**Phospholipid-transporting ATPase (PF3D7_1219600), Plasmodium falciparum**

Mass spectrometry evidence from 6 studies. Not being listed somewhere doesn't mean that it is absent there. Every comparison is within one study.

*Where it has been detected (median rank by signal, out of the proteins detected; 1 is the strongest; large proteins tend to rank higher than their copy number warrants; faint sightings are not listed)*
  gametocytes	rank 1100 of 4300 (1 study)
  asexual blood stage (Plasmodium falciparum with Homo sapiens)	rank 1800 of 5900 (1 study)
  stage V gametocytes	rank 1200 of 2300 (1 study)
  cultured cells	rank 1500 of 3800 (2 studies, 1300 to 1700)
  cultured cells (Plasmodium falciparum with Homo sapiens)	rank 1600 of 2500 (1 study)

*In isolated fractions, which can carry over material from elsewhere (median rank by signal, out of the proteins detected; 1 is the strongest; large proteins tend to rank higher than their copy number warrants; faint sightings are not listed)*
  gametocytes, 25-35% sucrose fraction	rank 220 of 1600 (1 study)